# DNA polymerase III subunit delta (holA), Bacillus subtilis

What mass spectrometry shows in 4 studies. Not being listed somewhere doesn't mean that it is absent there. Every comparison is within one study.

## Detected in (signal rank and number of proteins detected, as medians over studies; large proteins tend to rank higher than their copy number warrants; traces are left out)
- cultured cells: #1100 of 1700 (3 studies, 1000 to 1500)
- pellicle biofilm: #1400 of 2500 (1 study)

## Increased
- 30 min at 54 °C vs before heat shock, wild type — Bacillus subtilis cultures grown in LB medium at 37 °C — 3.3× (n=3)

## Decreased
- 32 h vs 8 h of biofilm growth — pellicle biofilm of Bacillus subtilis NCIB 3610 — 1.5× (n=3)